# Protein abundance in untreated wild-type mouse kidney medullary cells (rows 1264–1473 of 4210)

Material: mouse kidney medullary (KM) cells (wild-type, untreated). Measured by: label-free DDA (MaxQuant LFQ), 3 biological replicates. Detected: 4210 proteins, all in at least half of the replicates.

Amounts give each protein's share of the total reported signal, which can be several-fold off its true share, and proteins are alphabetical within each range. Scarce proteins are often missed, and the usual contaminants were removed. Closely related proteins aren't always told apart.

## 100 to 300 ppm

| Gene | Accession | Name |
| --- | --- | --- |
| Acadsb | Q9DBL1 | Short/branched chain specific acyl-CoA dehydrogenase, mitochondrial |
| Add1 | Q9QYC0 | Alpha-adducin |
| Afg2a | Q3UMC0 | ATPase family gene 2 protein homolog A |
| Ahcyl1 | Q80SW1 | S-adenosylhomocysteine hydrolase-like protein 1 |
| Akr1b8 | P45377 | Aldose reductase-related protein 2 |
| Ap1b1 | O35643 | AP-1 complex subunit beta-1 |
| Ap1g1 | P22892 | AP-1 complex subunit gamma-1 |
| Ap3b1 | Q9Z1T1 | AP-3 complex subunit beta-1 |
| Arf5 | P84084 | ADP-ribosylation factor 5 |
| Asah1 | Q9WV54 | Acid ceramidase |
| Bysl | O54825 | Bystin |
| Capns1 | O88456 | Calpain small subunit 1 |
| Ccar2 | Q8VDP4 | Cell cycle and apoptosis regulator protein 2 |
| Cgnl1 | Q6AW69 | Cingulin-like protein 1 |
| Cox6a1 | P43024 | Cytochrome c oxidase subunit 6A1, mitochondrial |
| Crot | Q9DC50 | Peroxisomal carnitine O-octanoyltransferase |
| Ctr9 | Q62018 | RNA polymerase-associated protein CTR9 homolog |
| Cul1 | Q9WTX6 | Cullin-1 |
| Cwc15 | Q9JHS9 | Spliceosome-associated protein CWC15 homolog |
| Cyb5a | P56395 | Cytochrome b5 |
| Cyp51a1 | Q8K0C4 | Lanosterol 14-alpha demethylase |
| Dab2 | P98078 | Disabled homolog 2 |
| Dap3 | Q9ER88 | Small ribosomal subunit protein mS29 |
| Dnttip2 | Q8R2M2 | Deoxynucleotidyltransferase terminal-interacting protein 2 |
| Edf1 | Q9JMG1 | Endothelial differentiation-related factor 1 |
| Ehd4 | Q9EQP2 | EH domain-containing protein 4 |
| Eps8 | Q08509 | Epidermal growth factor receptor kinase substrate 8 |
| Esyt1 | Q3U7R1 | Extended synaptotagmin-1 |
| Fam83h | Q148V8 | Protein FAM83H |
| Flnc | Q8VHX6 | Filamin-C |
| Gcat | O88986 | 2-amino-3-ketobutyrate coenzyme A ligase, mitochondrial |
| Glod4 | Q9CPV4 | Glyoxalase domain-containing protein 4 |
| Gng12 | Q9DAS9 | Guanine nucleotide-binding protein G(I)/G(S)/G(O) subunit gamma-12 |
| Grsf1 | Q8C5Q4 | G-rich sequence factor 1 |
| Grwd1 | Q810D6 | Glutamate-rich WD repeat-containing protein 1 |
| Ivns1abp | Q920Q8 | Influenza virus NS1A-binding protein homolog |
| Ktn1 | A0A087WQQ5 | Kinectin 1 |
| Lamp1 | P11438 | Lysosome-associated membrane glycoprotein 1 |
| Lamtor3 | O88653 | Ragulator complex protein LAMTOR3 |
| Larp7 | Q05CL8 | La-related protein 7 |
| Lsm4 | Q9QXA5 | U6 snRNA-associated Sm-like protein LSm4 |
| Mak16 | Q8BGS0 | Protein MAK16 homolog |
| Mrps22 | Q9CXW2 | Small ribosomal subunit protein mS22 |
| Mrps27 | Q8BK72 | Small ribosomal subunit protein mS27 |
| Mvp | Q9EQK5 | Major vault protein |
| Myo6 | Q64331 | Unconventional myosin-VI |
| Nat10 | Q8K224 | RNA cytidine acetyltransferase |
| Ndufa6 | Q9CQZ5 | NADH dehydrogenase [ubiquinone] 1 alpha subcomplex subunit 6 |
| Ndufs2 | Q91WD5 | NADH dehydrogenase [ubiquinone] iron-sulfur protein 2, mitochondrial |
| Noc4l | Q8BHY2 | Nucleolar complex protein 4 homolog |
| Nop14 | Q8R3N1 | Nucleolar protein 14 |
| Nsf | P46460 | Vesicle-fusing ATPase |
| Nup88 | Q8CEC0 | Nuclear pore complex protein Nup88 |
| Nutf2 | P61971 | Nuclear transport factor 2 |
| Ociad1 | Q9CRD0 | OCIA domain-containing protein 1 |
| Pafah1b3 | Q61205 | Platelet-activating factor acetylhydrolase IB subunit alpha1 |
| Pakap | O54931 | PALM2-AKAP2 fusion protein |
| Phf6 | Q9D4J7 | PHD finger protein 6 |
| Pml | Q60953 | Protein PML |
| Pnkp | Q9JLV6 | Bifunctional polynucleotide phosphatase/kinase |
| Ppa2 | Q91VM9 | Inorganic pyrophosphatase 2, mitochondrial |
| Prc1 | Q99K43 | Protein regulator of cytokinesis 1 |
| Prps2 | Q9CS42 | Ribose-phosphate pyrophosphokinase 2 |
| Prrc2a | Q7TSC1 | Protein PRRC2A |
| Ptbp2 | Q91Z31 | Polypyrimidine tract-binding protein 2 |
| Ptpn11 | P35235 | Tyrosine-protein phosphatase non-receptor type 11 |
| Rab10 | P61027 | Ras-related protein Rab-10 |
| Rab5c | P35278 | Ras-related protein Rab-5C |
| Rbm10 | Q99KG3 | RNA-binding protein 10 |
| Rbm15 | Q0VBL3 | RNA-binding protein 15 |
| Rfc4 | Q99J62 | Replication factor C subunit 4 |
| Rps27l | Q6ZWY3 | Small ribosomal subunit protein eS27-like |
| Sec24b | Q80ZX0 | SEC24 homolog B, COPII coat complex component |
| Sec24c | G3X972 | SEC24 homolog C, COPII coat complex component |
| Srp54 | P14576 | Signal recognition particle subunit SRP54 |
| Stag2 | O35638 | Cohesin subunit SA-2 |
| Taf15 | Q8BQ46 | TAF15 RNA polymerase II, TATA box binding protein (TBP)-associated factor |
| Tmed2 | Q9R0Q3 | Transmembrane emp24 domain-containing protein 2 |
| Trnt1 | Q8K1J6 | CCA tRNA nucleotidyltransferase 1, mitochondrial |
| Tuba4a | P68368 | Tubulin alpha-4A chain |
| Uqcr10 | Q8R1I1 | Cytochrome b-c1 complex subunit 9 |
| Usp10 | P52479 | Ubiquitin carboxyl-terminal hydrolase 10 |
| Xpnpep1 | Q6P1B1 | Xaa-Pro aminopeptidase 1 |

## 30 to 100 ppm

| Gene | Accession | Protein name |
| --- | --- | --- |
| Aaas | P58742 | Aladin |
| Abcd3 | P55096 | ATP-binding cassette sub-family D member 3 |
| Acaca | Q5SWU9 | Acetyl-CoA carboxylase 1 |
| Acsl5 | Q8JZR0 | Long-chain-fatty-acid--CoA ligase 5 |
| Adh5 | P28474 | Alcohol dehydrogenase class-3 |
| Ago2 | Q8CJG0 | Protein argonaute-2 |
| Ahsa1 | Q8BK64 | Activator of 90 kDa heat shock protein ATPase homolog 1 |
| Aldh9a1 | Q9JLJ2 | 4-trimethylaminobutyraldehyde dehydrogenase |
| Ankfy1 | Q810B6 | Rabankyrin-5 |
| Aprt | P08030 | Adenine phosphoribosyltransferase |
| Arhgef2 | Q60875 | Rho guanine nucleotide exchange factor 2 |
| Arpc5l | Q9D898 | Actin-related protein 2/3 complex subunit 5-like protein |
| Atp6v0d1 | P51863 | V-type proton ATPase subunit d 1 |
| Atp6v1g1 | Q9CR51 | V-type proton ATPase subunit G 1 |
| Atxn2 | O70305 | Ataxin-2 |
| Bms1 | Q6PGF5 | BMS1 homolog, ribosome assembly protein (Yeast) |
| Camk2d | Q6PHZ2 | Calcium/calmodulin-dependent protein kinase type II subunit delta |
| Cd34 | Q64314 | Hematopoietic progenitor cell antigen CD34 |
| Cdk4 | P30285 | Cyclin-dependent kinase 4 |
| Cep55 | Q8BT07 | Centrosomal protein of 55 kDa |
| Chmp4b | Q9D8B3 | Charged multivesicular body protein 4b |
| Ckap5 | A2AGT5 | Cytoskeleton-associated protein 5 |
| Clint1 | Q99KN9 | Clathrin interactor 1 |
| Cops5 | O35864 | COP9 signalosome complex subunit 5 |
| Cops6 | O88545 | COP9 signalosome complex subunit 6 |
| Cops7a | Q9CZ04 | COP9 signalosome complex subunit 7a |
| Copz1 | P61924 | Coatomer subunit zeta-1 |
| Creld2 | Q9CYA0 | Protein disulfide isomerase Creld2 |
| Ddx56 | Q9D0R4 | Probable ATP-dependent RNA helicase DDX56 |
| Dnaja3 | Q99M87 | DnaJ homolog subfamily A member 3, mitochondrial |
| Dnajc7 | Q9QYI3 | DnaJ homolog subfamily C member 7 |
| Dnpep | Q9Z2W0 | Aspartyl aminopeptidase |
| Dync1li1 | Q8R1Q8 | Cytoplasmic dynein 1 light intermediate chain 1 |
| Ech1 | O35459 | Delta(3,5)-Delta(2,4)-dienoyl-CoA isomerase, mitochondrial |
| Emc2 | Q9CRD2 | ER membrane protein complex subunit 2 |
| Enah | E9QKR1 | Protein enabled homolog |
| Exosc7 | Q9D0M0 | Exosome complex exonuclease RRP42 |
| Far1 | Q922J9 | Fatty acyl-CoA reductase 1 |
| Fmr1 | P35922 | Fragile X messenger ribonucleoprotein 1 |
| Gaa | P70699 | Lysosomal alpha-glucosidase |
| Gatd3 | Q9D172 | Glutamine amidotransferase-like class 1 domain-containing protein 3, mitochondrial |
| Get3 | O54984 | ATPase GET3 |
| Glrx5 | Q80Y14 | Glutaredoxin-related protein 5, mitochondrial |
| Gns | Q8BFR4 | N-acetylglucosamine-6-sulfatase |
| Grn | P28798 | Progranulin |
| Gtf2f2 | Q8R0A0 | General transcription factor IIF subunit 2 |
| Hibadh | Q99L13 | 3-hydroxyisobutyrate dehydrogenase, mitochondrial |
| Hibch | Q8QZS1 | 3-hydroxyisobutyryl-CoA hydrolase, mitochondrial |
| Hmgn2 | P09602 | Non-histone chromosomal protein HMG-17 |
| Hprt1 | P00493 | Hypoxanthine-guanine phosphoribosyltransferase |
| Igf2bp3 | Q9CPN8 | Insulin-like growth factor 2 mRNA-binding protein 3 |
| Jpt1 | P97825 | Jupiter microtubule associated homolog 1 |
| Kgd4 | Q9CQX8 | Alpha-ketoglutarate dehydrogenase component 4 |
| Kiaa1671 | Q8BRV5 | Uncharacterized protein KIAA1671 |
| Kifc1 | Q9QWT9 | Kinesin-like protein KIFC1 |
| Kpna1 | Q60960 | Importin subunit alpha-5 |
| Lgmn | O89017 | Legumain |
| Lsg1 | Q3UM18 | Large subunit GTPase 1 homolog |
| Lta4h | P24527 | Leukotriene A-4 hydrolase |
| M6pr | P24668 | Cation-dependent mannose-6-phosphate receptor |
| Mccc2 | Q3ULD5 | Methylcrotonoyl-CoA carboxylase beta chain, mitochondrial |
| Mdn1 | A2ANY6 | Midasin |
| Me1 | P06801 | NADP-dependent malic enzyme |
| Me2 | Q99KE1 | NAD-dependent malic enzyme, mitochondrial |
| Mfap1 | Q9CQU1 | Microfibrillar-associated protein 1 |
| Mfge8 | P21956 | Lactadherin |
| Micos13 | Q8R404 | MICOS complex subunit MIC13 |
| Mmut | P16332 | Methylmalonyl-CoA mutase, mitochondrial |
| Mphosph10 | Q810V0 | U3 small nucleolar ribonucleoprotein protein MPP10 |
| Mprip | Q5SWZ5 | Myosin phosphatase Rho-interacting protein |
| Naa10 | Q9QY36 | N-alpha-acetyltransferase 10 |
| Naxe | Q8K4Z3 | NAD(P)H-hydrate epimerase |
| Ncbp2 | Q9CQ49 | Nuclear cap-binding protein subunit 2 |
| Ndufa10 | Q99LC3 | NADH dehydrogenase [ubiquinone] 1 alpha subcomplex subunit 10, mitochondrial |
| Nfs1 | Q9Z1J3 | Cysteine desulfurase |
| Nisch | Q80TM9 | Nischarin |
| Nop53 | Q8BK35 | Ribosome biogenesis protein NOP53 |
| Nup37 | Q9CWU9 | Nucleoporin Nup37 |
| Nup62 | Q63850 | Nuclear pore glycoprotein p62 |
| Oga | Q9EQQ9 | Protein O-GlcNAcase |
| Pafah1b2 | Q61206 | Platelet-activating factor acetylhydrolase IB subunit alpha2 |
| Pak1ip1 | Q9DCE5 | p21-activated protein kinase-interacting protein 1 |
| Parn | Q8VDG3 | Poly(A)-specific ribonuclease PARN |
| Pdia5 | Q921X9 | Protein disulfide-isomerase A5 |
| Pdk3 | Q922H2 | [Pyruvate dehydrogenase (acetyl-transferring)] kinase isozyme 3, mitochondrial |
| Pfdn2 | O70591 | Prefoldin subunit 2 |
| Pgls | Q9CQ60 | 6-phosphogluconolactonase |
| Phldb2 | Q8K1N2 | Pleckstrin homology-like domain family B member 2 |
| Pin1 | Q9QUR7 | Peptidyl-prolyl cis-trans isomerase NIMA-interacting 1 |
| Plin2 | P43883 | Perilipin-2 |
| Pnpt1 | Q8K1R3 | Polyribonucleotide nucleotidyltransferase 1, mitochondrial |
| Pold1 | P52431 | DNA polymerase delta catalytic subunit |
| Poldip2 | Q91VA6 | Polymerase delta-interacting protein 2 |
| Polr2h | Q923G2 | DNA-directed RNA polymerases I, II, and III subunit RPABC3 |
| Ppig | A2AR02 | Peptidyl-prolyl cis-trans isomerase G |
| Ppih | A2BGI8 | Peptidyl-prolyl cis-trans isomerase |
| Ppp1r18 | Q8BQ30 | Phostensin |
| Ppp4r2 | Q0VGB7 | Serine/threonine-protein phosphatase 4 regulatory subunit 2 |
| Prkar1a | Q9DBC7 | cAMP-dependent protein kinase type I-alpha regulatory subunit |
| Prp4k | Q61136 | Serine/threonine-protein kinase PRP4 homolog |
| Ptges2 | Q8BWM0 | Prostaglandin E synthase 2 |
| Pum3 | Q8BKS9 | Pumilio homolog 3 |
| Pycr2 | Q922Q4 | Pyrroline-5-carboxylate reductase 2 |
| Rap1b | Q99JI6 | Ras-related protein Rap-1b |
| Rbm7 | Q9CQT2 | RNA-binding protein 7 |
| Rheb | Q921J2 | GTP-binding protein Rheb |
| Rida | P52760 | 2-iminobutanoate/2-iminopropanoate deaminase |
| Rnf213 | E9Q555 | E3 ubiquitin-protein ligase RNF213 |
| Rrp9 | Q91WM3 | U3 small nucleolar RNA-interacting protein 2 |
| Rrs1 | Q9CYH6 | Ribosome biogenesis regulatory protein homolog |
| Sacm1l | Q9EP69 | Phosphatidylinositol-3-phosphatase SAC1 |
| Sf3b6 | P59708 | Splicing factor 3B subunit 6 |
| Skic8 | Q9ERF3 | Superkiller complex protein 8 |
| Slc4a1ap | E9PX68 | Solute carrier family 4 (anion exchanger), member 1, adaptor protein |
| Snx27 | Q3UHD6 | Sorting nexin-27 |
| Src | P05480 | Proto-oncogene tyrosine-protein kinase Src |
| Strn | O55106 | Striatin |
| Sumo1 | P63166 | Small ubiquitin-related modifier 1 |
| Thop1 | Q8C1A5 | Thimet oligopeptidase |
| Timm8b | P62077 | Mitochondrial import inner membrane translocase subunit Tim8 B |
| Tns1 | E9Q0S6 | Tensin-1 |
| Tp53bp1 | P70399 | TP53-binding protein 1 |
| Trmt2a | Q8BNV1 | tRNA (uracil-5-)-methyltransferase homolog A |
| Uba3 | Q8C878 | NEDD8-activating enzyme E1 catalytic subunit |
| Wfdc2 | Q9DAU7 | WAP four-disulfide core domain protein 2 |
| Ythdc1 | E9Q5K9 | YTH domain-containing protein 1 |
| Znrd2 | P56873 | Protein ZNRD2 |